== Uncharacterized protein LOC398952 isoform X2 (tpm3.S), Xenopus laevis ==

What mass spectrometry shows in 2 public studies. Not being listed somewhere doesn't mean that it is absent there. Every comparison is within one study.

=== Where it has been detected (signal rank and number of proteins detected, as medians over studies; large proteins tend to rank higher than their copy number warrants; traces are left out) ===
- oocytes  no. 450 of 5100 (1 study)
- animal cap blastomeres  no. 340 of 740 (1 study)

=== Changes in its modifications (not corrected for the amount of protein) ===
- S8 phosphorylation (A0A8J1LMY3): progesterone-matured Xenopus laevis oocytes injected with HA-TRIM21 mRNA; Gwl depletion vs control antibody, 4 h after germinal vesicle breakdown: 10x higher (n=5)